Title: GLYMA_06G078500 Proteasome subunit beta, Glycine max

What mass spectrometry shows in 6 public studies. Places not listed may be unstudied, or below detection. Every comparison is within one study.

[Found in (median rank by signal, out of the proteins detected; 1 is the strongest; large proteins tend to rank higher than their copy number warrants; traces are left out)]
• miso (microbial community with Glycine max); rank 280 of 1200 (1 study)
• leaf; rank 580 of 1900 (3 studies, 390 to 790)
• tofu; rank 670 of 1300 (1 study)
• alternative protein food; rank 1300 of 4300 (1 study)
• root; rank 1800 of 5500 (1 study)

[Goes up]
• flooding (2 days) vs non-flooded, in wild type, in roots including hypocotyl of 4-day-old soybean seedlings, cultivar Enrei: 2.7× (n=3)
• flooding (2 days) vs non-flooded, in mutant line, in roots including hypocotyl of 4-day-old soybean seedlings, flooding-tolerant mutant line: 2.1× (n=3)